# Bos taurus PPP1CB (Serine/threonine-protein phosphatase PP1-beta catalytic subunit)

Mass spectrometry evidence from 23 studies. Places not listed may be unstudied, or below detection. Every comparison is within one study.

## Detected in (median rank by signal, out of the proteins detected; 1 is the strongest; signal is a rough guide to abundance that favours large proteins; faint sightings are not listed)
- submandibular gland — rank 150 of 3100 (1 study)
- anterior pituitary — rank 470 of 3800 (1 study)
- rumen epithelium — rank 700 of 3000 (1 study)
- endometrial epithelial cells — rank 560 of 1700 (1 study)
- myoblasts — rank 1100 of 4800 (1 study)
- soft palate epithelial cells (Bos taurus with Foot-and-mouth disease virus) — rank 760 of 2400 (1 study)
- skeletal muscle — rank 480 of 940 (1 study)
- arcuate nucleus — rank 1100 of 4300 (1 study)
- milk somatic cells — rank 780 of 1500 (1 study)
- cumulus cells — rank 990 of 2100 (1 study)
- sperm — rank 920 of 1700 (3 studies, 860 to 1000)
- granulosa cells — rank 1500 of 4100 (1 study)
- blastocyst — rank 1200 of 2300 (1 study)
- testis — rank 1800 of 4400 (1 study)
- embryo — rank 1100 of 1700 (1 study)
- peripheral blood lymphocytes — rank 1200 of 1900 (1 study)
- corpus luteum — rank 1100 of 1700 (1 study)
- kidney — rank 3100 of 5200 (1 study)

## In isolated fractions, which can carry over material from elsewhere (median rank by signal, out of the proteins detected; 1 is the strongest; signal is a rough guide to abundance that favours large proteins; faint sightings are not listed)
- oviduct, decellularized extracellular matrix — rank 240 of 2500 (1 study)
- endometrium, decellularized extracellular matrix — rank 240 of 1900 (1 study)
- ovarian medulla, decellularized extracellular matrix — rank 300 of 2200 (1 study)
- ovarian cortex, decellularized extracellular matrix — rank 370 of 1900 (1 study)
- uterine fluid, extracellular vesicles — rank 520 of 2100 (1 study)
- heart, mitochondria — rank 1000 of 3500 (1 study)